# Haus7 HAUS augmin-like complex, subunit 7 in Rattus norvegicus

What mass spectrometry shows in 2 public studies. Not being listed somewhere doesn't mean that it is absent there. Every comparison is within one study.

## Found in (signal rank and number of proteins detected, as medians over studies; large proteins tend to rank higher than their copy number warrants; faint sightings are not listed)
- neurointermediate lobe of pituitary: #3700 of 6800 (1 study)
- INS-1E cells: #6600 of 10000 (1 study)

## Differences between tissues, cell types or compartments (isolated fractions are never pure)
- cytoplasm vs total lysate, in Rattus norvegicus INS-1E cells: 1.8-fold higher (n=3)